LOC100791083 Protein transport protein Sec24-like in Glycine max

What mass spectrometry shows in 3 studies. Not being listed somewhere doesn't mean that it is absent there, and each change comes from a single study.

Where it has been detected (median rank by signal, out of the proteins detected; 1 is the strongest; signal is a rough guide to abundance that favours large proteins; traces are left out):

root  no. 780 of 5500 (1 study)
leaf  no. 1200 of 7200 (1 study)
alternative protein food  no. 1200 of 4300 (1 study)